**Oryza sativa Os02g0644100, Os02g0644100 protein [Q6H660]**

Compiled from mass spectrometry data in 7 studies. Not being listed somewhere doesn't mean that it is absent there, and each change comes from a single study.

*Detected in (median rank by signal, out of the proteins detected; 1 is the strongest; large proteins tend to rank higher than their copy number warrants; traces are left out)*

• cultured cells  no. 71 of 1900 (1 study)
• seed  no. 400 of 6000 (1 study)
• seedling  no. 390 of 4200 (1 study)
• shoot  no. 430 of 4300 (1 study)
• shoot (Oryza sativa with Rhizoctonia solani)  no. 450 of 4300 (1 study)
• leaf  no. 870 of 7700 (4 studies, 300 to 5900)

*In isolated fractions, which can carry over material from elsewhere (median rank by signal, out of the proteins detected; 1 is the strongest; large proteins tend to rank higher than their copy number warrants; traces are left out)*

• shoot, extracellular vesicles  no. 580 of 3900 (1 study)

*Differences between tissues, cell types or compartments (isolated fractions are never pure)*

• seed vs leaf [Oryza sativa]: 3.7x higher (n=3)